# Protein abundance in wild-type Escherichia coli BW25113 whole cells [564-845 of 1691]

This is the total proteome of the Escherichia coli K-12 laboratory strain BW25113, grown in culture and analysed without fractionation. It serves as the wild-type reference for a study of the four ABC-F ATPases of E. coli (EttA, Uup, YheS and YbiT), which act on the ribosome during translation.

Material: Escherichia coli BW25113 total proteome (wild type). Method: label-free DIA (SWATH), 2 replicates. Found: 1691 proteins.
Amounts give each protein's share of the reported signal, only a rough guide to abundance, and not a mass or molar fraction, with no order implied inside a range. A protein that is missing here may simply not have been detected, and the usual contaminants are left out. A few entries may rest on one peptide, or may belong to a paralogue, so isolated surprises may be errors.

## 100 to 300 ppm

| gene | accession | description |
| --- | --- | --- |
| acnA | P25516 | Aconitate hydratase A |
| acs | P27550 | Acetyl-coenzyme A synthetase |
| aphA | P0AE22 | Class B acid phosphatase |
| aroB | P07639 | 3-dehydroquinate synthase |
| atpE | P68699 | ATP synthase subunit c |
| bfr | P0ABD3 | Bacterioferritin |
| bglA | Q46829 | 6-phospho-beta-glucosidase BglA |
| bglX | P33363 | Periplasmic beta-glucosidase |
| cdd | P0ABF6 | Cytidine deaminase |
| csrA | P69913 | Carbon storage regulator |
| cysB | P0A9F3 | HTH-type transcriptional regulator CysB |
| cysJ | P38038 | Sulfite reductase [NADPH] flavoprotein alpha-component |
| cysN | P23845 | Sulfate adenylyltransferase subunit 1 |
| cysP | P16700 | Thiosulfate-binding protein |
| dacC | P08506 | D-alanyl-D-alanine carboxypeptidase DacC |
| dcd | P28248 | dCTP deaminase |
| deoA | P07650 | Thymidine phosphorylase |
| dld | P06149 | Quinone-dependent D-lactate dehydrogenase |
| dnaN | P0A988 | Beta sliding clamp |
| dolP | P64596 | Outer membrane lipoprotein DolP |
| dppA | P23847 | Dipeptide-binding protein |
| dsdA | P00926 | D-serine dehydratase |
| dut | P06968 | Deoxyuridine 5'-triphosphate nucleotidohydrolase |
| dxs | P77488 | 1-deoxy-D-xylulose-5-phosphate synthase |
| ecnB | P0ADB7 | Entericidin B |
| engB | P0A6P7 | Probable GTP-binding protein EngB |
| era | P06616 | GTPase Era |
| fdhE | P13024 | Protein FdhE |
| fmt | P23882 | Methionyl-tRNA formyltransferase |
| fnr | P0A9E5 | Fumarate and nitrate reduction regulatory protein |
| folA | P0ABQ4 | Dihydrofolate reductase |
| folE | P0A6T5 | GTP cyclohydrolase 1 |
| folP | P0AC13 | Dihydropteroate synthase |
| frdA | P00363 | Fumarate reductase flavoprotein subunit |
| fruB | P69811 | Multiphosphoryl transfer protein |
| ftsA | P0ABH0 | Cell division protein FtsA |
| ftsY | P10121 | Signal recognition particle receptor FtsY |
| gabD | P25526 | Succinate-semialdehyde dehydrogenase [NADP(+)] GabD |
| galM | P0A9C3 | Aldose 1-epimerase |
| glk | P0A6V8 | Glucokinase |
| gloC | P75849 | Hydroxyacylglutathione hydrolase GloC |
| glpR | P0ACL0 | Glycerol-3-phosphate regulon repressor |
| gph | P32662 | Phosphoglycolate phosphatase |
| hchA | P31658 | Protein/nucleic acid deglycase 1 |
| hdhA | P0AET8 | 7alpha-hydroxysteroid dehydrogenase |
| hemB | P0ACB2 | Delta-aminolevulinic acid dehydratase |
| hemC | P06983 | Porphobilinogen deaminase |
| hemY | P0ACB7 | Protein HemY |
| hisJ | P0AEU0 | Histidine-binding periplasmic protein |
| hmp | P24232 | Flavohemoprotein |
| hsdM | P08957 | Type I restriction enzyme EcoKI methylase subunit |
| hxpB | P77247 | Hexitol phosphatase B |
| ilvE | P0AB80 | Branched-chain-amino-acid aminotransferase |
| ilvN | P0ADF8 | Acetolactate synthase isozyme 1 small subunit |
| ispF | P62617 | 2-C-methyl-D-erythritol 2,4-cyclodiphosphate synthase |
| kbp | P0ADE6 | Potassium binding protein Kbp |
| kdgK | P37647 | 2-dehydro-3-deoxygluconokinase |
| lepB | P00803 | Signal peptidase I |
| lexA | P0A7C2 | LexA repressor |
| lolA | P61316 | Outer-membrane lipoprotein carrier protein |
| lptA | P0ADV1 | Lipopolysaccharide export system protein LptA |
| manZ | P69805 | PTS system mannose-specific EIID component |
| menB | P0ABU0 | 1,4-dihydroxy-2-naphthoyl-CoA synthase |
| metJ | P0A8U6 | Met repressor |
| mgtA | P0ABB8 | Magnesium-transporting ATPase, P-type 1 |
| moeA | P12281 | Molybdopterin molybdenumtransferase |
| mog | P0AF03 | Molybdopterin adenylyltransferase |
| msbA | P60752 | ATP-dependent lipid A-core flippase |
| msrC | P76270 | Free methionine-R-sulfoxide reductase |
| mukB | P22523 | Chromosome partition protein MukB |
| murE | P22188 | UDP-N-acetylmuramoyl-L-alanyl-D-glutamate--2,6-diaminopimelate ligase |
| nanK | P45425 | N-acetylmannosamine kinase |
| nanQ | P45424 | N-acetylneuraminate anomerase NanQ |
| nuoJ | P0AFE0 | NADH-quinone oxidoreductase subunit J |
| oppD | P76027 | Oligopeptide transport ATP-binding protein OppD |
| osmE | P0ADB1 | Osmotically-inducible putative lipoprotein OsmE |
| panD | P0A790 | Aspartate 1-decarboxylase |
| pdxB | P05459 | Erythronate-4-phosphate dehydrogenase |
| pgl | P52697 | 6-phosphogluconolactonase |
| pheA | P0A9J8 | Bifunctional chorismate mutase/prephenate dehydratase |
| phoP | P23836 | Transcriptional regulatory protein PhoP |
| plsB | P0A7A7 | Glycerol-3-phosphate acyltransferase |
| polA | P00582 | DNA polymerase I |
| ppiC | P0A9L5 | Peptidyl-prolyl cis-trans isomerase C |
| ppnN | P0ADR8 | Pyrimidine/purine nucleotide 5'-monophosphate nucleosidase |
| prc | P23865 | Tail-specific protease |
| proA | P07004 | Gamma-glutamyl phosphate reductase |
| proB | P0A7B5 | Glutamate 5-kinase |
| proC | P0A9L8 | Pyrroline-5-carboxylate reductase |
| pth | P0A7D1 | Peptidyl-tRNA hydrolase |
| pyrD | P0A7E1 | Dihydroorotate dehydrogenase (quinone) |
| pyrF | P08244 | Orotidine 5'-phosphate decarboxylase |
| rbsK | P0A9J6 | Ribokinase |
| rihC | P22564 | Non-specific ribonucleoside hydrolase RihC |
| rluC | P0AA39 | Ribosomal large subunit pseudouridine synthase C |
| rsmA | P06992 | Ribosomal RNA small subunit methyltransferase A |
| rsmC | P39406 | Ribosomal RNA small subunit methyltransferase C |
| rsuA | P0AA43 | Ribosomal small subunit pseudouridine synthase A |
| serC | P23721 | Phosphoserine aminotransferase |
| smpB | P0A832 | SsrA-binding protein |
| srlE | P56580 | PTS system glucitol/sorbitol-specific EIIB component |
| tatA | P69428 | Sec-independent protein translocase protein TatA |
| tcyP | P77529 | L-cystine transporter TcyP |
| tgt | P0A847 | Queuine tRNA-ribosyltransferase |
| thrC | P00934 | Threonine synthase |
| trhP | P76403 | tRNA hydroxylation protein P |
| tsaD | P05852 | tRNA N6-adenosine threonylcarbamoyltransferase |
| ttcA | P76055 | tRNA-cytidine(32) 2-sulfurtransferase |
| ubiD | P0AAB4 | 3-octaprenyl-4-hydroxybenzoate carboxy-lyase |
| udk | P0A8F4 | Uridine kinase |
| uspF | P37903 | Universal stress protein F |
| uup | P43672 | ATP-binding protein Uup |
| uxuB | P39160 | D-mannonate oxidoreductase |
| yaeH | P62768 | UPF0325 protein YaeH |
| ybiT | P0A9U3 | Probable ATP-binding protein YbiT |
| ybjP | P75818 | Uncharacterized lipoprotein YbjP |
| ybjX | P75829 | Uncharacterized protein YbjX |
| yccU | P75874 | Uncharacterized protein YccU |
| ycdX | P75914 | Probable phosphatase YcdX |
| yceD | P0AB28 | Large ribosomal RNA subunit accumulation protein YceD |
| ydgA | P77804 | Protein YdgA |
| ydjA | P0ACY1 | Putative NAD(P)H nitroreductase YdjA |
| yecJ | P0AD10 | Uncharacterized protein YecJ |
| yedD | P31063 | Uncharacterized lipoprotein YedD |
| yfgM | P76576 | Ancillary SecYEG translocon subunit |
| yfiF | P0AGJ5 | Uncharacterized tRNA/rRNA methyltransferase YfiF |
| yggS | P67080 | Pyridoxal phosphate homeostasis protein |
| ygiC | P0ADT5 | Putative acid--amine ligase YgiC |
| ygiM | P0ADT8 | Uncharacterized protein YgiM |
| ygiW | P0ADU5 | Protein YgiW |
| yhbY | P0AGK4 | RNA-binding protein YhbY |
| yiaD | P37665 | Probable lipoprotein YiaD |
| yibL | P0ADK8 | Uncharacterized protein YibL |
| yihD | P0ADP9 | Protein YihD |
| yjiA | P24203 | Zinc chaperone YjiA |
| ynfB | P76170 | UPF0482 protein YnfB |

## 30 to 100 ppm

| gene | accession | protein name |
| --- | --- | --- |
| acuI | P26646 | Probable acrylyl-CoA reductase AcuI |
| agp | P19926 | Glucose-1-phosphatase |
| argG | P0A6E4 | Argininosuccinate synthase |
| aroG | P0AB91 | Phospho-2-dehydro-3-deoxyheptonate aldolase, Phe-sensitive |
| bamE | P0A937 | Outer membrane protein assembly factor BamE |
| btuE | P06610 | Thioredoxin/glutathione peroxidase BtuE |
| clpA | P0ABH9 | ATP-dependent Clp protease ATP-binding subunit ClpA |
| creA | P0AE91 | Protein CreA |
| cydB | P0ABK2 | Cytochrome bd-I ubiquinol oxidase subunit 2 |
| cysE | P0A9D4 | Serine acetyltransferase |
| cysI | P17846 | Sulfite reductase [NADPH] hemoprotein beta-component |
| cysQ | P22255 | 3'(2'),5'-bisphosphate nucleotidase CysQ |
| dadX | P29012 | Alanine racemase, catabolic |
| dapB | P04036 | 4-hydroxy-tetrahydrodipicolinate reductase |
| darP | P0A8X0 | Dual-action ribosomal maturation protein DarP |
| dcp | P24171 | Dipeptidyl carboxypeptidase |
| dctA | P0A830 | Aerobic C4-dicarboxylate transport protein |
| degQ | P39099 | Periplasmic pH-dependent serine endoprotease DegQ |
| dhaK | P76015 | PEP-dependent dihydroxyacetone kinase, dihydroxyacetone-binding subunit DhaK |
| exbB | P0ABU7 | Biopolymer transport protein ExbB |
| fbaB | P0A991 | Fructose-bisphosphate aldolase class 1 |
| fdnG/fdoG | P24183 | Formate dehydrogenase, nitrate-inducible, major subunit |
| fecB | P15028 | Fe(3+) dicitrate-binding periplasmic protein FecB |
| fldA | P61949 | Flavodoxin 1 |
| frmB | P51025 | S-formylglutathione hydrolase FrmB |
| fucI | P69922 | L-fucose isomerase |
| garR | P0ABQ2 | 2-hydroxy-3-oxopropionate reductase |
| glpA | P0A9C0 | Anaerobic glycerol-3-phosphate dehydrogenase subunit A |
| glpB | P13033 | Anaerobic glycerol-3-phosphate dehydrogenase subunit B |
| gor | P06715 | Glutathione reductase |
| gpmB | P0A7A2 | Probable phosphoglycerate mutase GpmB |
| gpsA | P0A6S7 | Glycerol-3-phosphate dehydrogenase [NAD(P)+] |
| gshA | P0A6W9 | Glutamate--cysteine ligase |
| gshB | P04425 | Glutathione synthetase |
| gsk | P0AEW6 | Guanosine-inosine kinase |
| hemE | P29680 | Uroporphyrinogen decarboxylase |
| hha | P0ACE3 | Hemolysin expression-modulating protein Hha |
| iadA | P39377 | Isoaspartyl dipeptidase |
| ispH | P62623 | 4-hydroxy-3-methylbut-2-enyl diphosphate reductase |
| kdgR | P76268 | HTH-type transcriptional regulator KdgR |
| kdsC | P0ABZ4 | 3-deoxy-D-manno-octulosonate 8-phosphate phosphatase KdsC |
| ligA | P15042 | DNA ligase |
| loiP | P25894 | Metalloprotease LoiP |
| lolB | P61320 | Outer-membrane lipoprotein LolB |
| lpoA | P45464 | Penicillin-binding protein activator LpoA |
| lptB | P0A9V1 | Lipopolysaccharide export system ATP-binding protein LptB |
| lpxA | P0A722 | Acyl-[acyl-carrier-protein]--UDP-N-acetylglucosamine O-acyltransferase |
| lpxC | P0A725 | UDP-3-O-acyl-N-acetylglucosamine deacetylase |
| lpxM | P24205 | Lipid A biosynthesis myristoyltransferase |
| malI | P18811 | Maltose regulon regulatory protein MalI |
| mdaB | P0AEY5 | NADPH:quinone oxidoreductase MdaB |
| mgsA | P0A731 | Methylglyoxal synthase |
| mioC | P03817 | Protein MioC |
| mlaB | P64602 | Intermembrane phospholipid transport system binding protein MlaB |
| mlaF | P63386 | Intermembrane phospholipid transport system ATP-binding protein MlaF |
| mltA | P0A935 | Membrane-bound lytic murein transglycosylase A |
| mnmG | P0A6U3 | tRNA uridine 5-carboxymethylaminomethyl modification enzyme MnmG |
| mppA | P77348 | Periplasmic murein peptide-binding protein MppA |
| mscS | P0C0S1 | Small-conductance mechanosensitive channel |
| mtfA | P76346 | Mlc titration factor A |
| murD | P14900 | UDP-N-acetylmuramoylalanine--D-glutamate ligase |
| nagA | P0AF18 | N-acetylglucosamine-6-phosphate deacetylase |
| nagD | P0AF24 | Ribonucleotide monophosphatase NagD |
| nrdD | P28903 | Anaerobic ribonucleoside-triphosphate reductase |
| orn | P0A784 | Oligoribonuclease |
| osmC | P0C0L2 | Peroxiredoxin OsmC |
| oxyR | P0ACQ4 | DNA-binding transcriptional dual regulator OxyR |
| panC | P31663 | Pantothenate synthetase |
| pcnB | P0ABF1 | Poly(A) polymerase I |
| pdxH | P0AFI7 | Pyridoxine/pyridoxamine 5'-phosphate oxidase |
| pdxJ | P0A794 | Pyridoxine 5'-phosphate synthase |
| pflA | P0A9N4 | Pyruvate formate-lyase 1-activating enzyme |
| phoU | P0A9K7 | Phosphate-specific transport system accessory protein PhoU |
| pliG | P76002 | Inhibitor of g-type lysozyme |
| plsC | P26647 | 1-acyl-sn-glycerol-3-phosphate acyltransferase |
| pntB | P0AB67 | NAD(P) transhydrogenase subunit beta |
| potA | P69874 | Spermidine/putrescine import ATP-binding protein PotA |
| prmB | P39199 | Ribosomal protein uL3 glutamine methyltransferase |
| proXp-y | P64483 | Multifunctional Ser/Thr-tRNA deacylase ProXp-y |
| purL | P15254 | Phosphoribosylformylglycinamidine synthase |
| purM | P08178 | Phosphoribosylformylglycinamidine cyclo-ligase |
| queE | P64554 | 7-carboxy-7-deazaguanine synthase |
| rcsB | P0DMC7 | Transcriptional regulatory protein RcsB |
| rcsF | P69411 | Outer membrane lipoprotein RcsF |
| relB | P0C079 | Antitoxin RelB |
| rfbC | P37745 | dTDP-4-dehydrorhamnose 3,5-epimerase |
| rlmB | P63177 | 23S rRNA (guanosine-2'-O-)-methyltransferase RlmB |
| rlmJ | P37634 | Ribosomal RNA large subunit methyltransferase J |
| rlmN | P36979 | Dual-specificity RNA methyltransferase RlmN |
| rlpA | P10100 | Endolytic peptidoglycan transglycosylase RlpA |
| rnk | P0AFW4 | Regulator of nucleoside diphosphate kinase |
| rnr | P21499 | Ribonuclease R |
| roxA | P27431 | Ribosomal protein uL16 3-hydroxylase |
| rpe | P0AG07 | Ribulose-phosphate 3-epimerase |
| rsmG | P0A6U5 | Ribosomal RNA small subunit methyltransferase G |
| rsmH | P60390 | Ribosomal RNA small subunit methyltransferase H |
| rstA | P52108 | Transcriptional regulatory protein RstA |
| sbcB | P04995 | Exodeoxyribonuclease I |
| secF | P0AG93 | Protein translocase subunit SecF |
| slyA | P0A8W2 | Transcriptional regulator SlyA |
| sohB | P0AG14 | Probable protease SohB |
| speE | P09158 | Polyamine aminopropyltransferase |
| speG | P0A951 | Spermidine N(1)-acetyltransferase |
| tatE | P0A843 | Sec-independent protein translocase protein TatE |
| tdk | P23331 | Thymidine kinase |
| thrA | P00561 | Bifunctional aspartokinase/homoserine dehydrogenase 1 |
| thyA | P0A884 | Thymidylate synthase |
| tldD | P0AGG8 | Metalloprotease TldD |
| tolQ | P0ABU9 | Tol-Pal system protein TolQ |
| trmD | P0A873 | tRNA (guanine-N(1)-)-methyltransferase |
| truB | P60340 | tRNA pseudouridine synthase B |
| tsuB | P33014 | Putative sulfur carrier protein TsuB |
| tyrB | P04693 | Aromatic-amino-acid aminotransferase |
| usg | P08390 | USG-1 protein |
| uspG | P39177 | Universal stress protein UP12 |
| wbbJ | P37750 | Putative lipopolysaccharide biosynthesis O-acetyl transferase WbbJ |
| wbbK | P37751 | Putative glycosyltransferase WbbK |
| wecC | P27829 | UDP-N-acetyl-D-mannosamine dehydrogenase |
| xseB | P0A8G9 | Exodeoxyribonuclease 7 small subunit |
| yaiL | P51024 | Uncharacterized protein YaiL |
| ybaY | P77717 | Uncharacterized lipoprotein YbaY |
| ybeY | P0A898 | Endoribonuclease YbeY |
| ybgI | P0AFP6 | GTP cyclohydrolase 1 type 2 homolog |
| ybhI | P75763 | Inner membrane protein YbhI |
| ycdY | P75915 | Chaperone protein YcdY |
| yceH | P29217 | UPF0502 protein YceH |
| ycfP | P0A8E1 | UPF0227 protein YcfP |
| ycgL | P0AB43 | Protein YcgL |
| yciI | P0AB55 | Protein YciI |
| yciO | P0AFR4 | Uncharacterized protein YciO |
| ydhF | P76187 | Oxidoreductase YdhF |
| ydhQ | P77552 | Protein YdhQ |
| yecD | P0ADI7 | Isochorismatase family protein YecD |
| yecF | P0AD07 | Uncharacterized protein YecF |
| yeeZ | P0AD12 | Protein YeeZ |
| yeiR | P33030 | Zinc chaperone YeiR |
| yejF/oppD | P33916 | Uncharacterized ABC transporter ATP-binding protein YejF |
| yejK | P33920 | Nucleoid-associated protein YejK |
| yffB | P24178 | Protein YffB |
| yggN | P0ADS9 | Uncharacterized protein YggN |
| ygiB | P0ADT2 | UPF0441 protein YgiB |
| yhbS | P63417 | Uncharacterized N-acetyltransferase YhbS |
| yhfA | P0ADX1 | Protein YhfA |
| yidA | P0A8Y5 | Sugar phosphatase YidA |
| yjdM | P0AFJ1 | Protein YjdM |
| znuA | P39172 | High-affinity zinc uptake system protein ZnuA |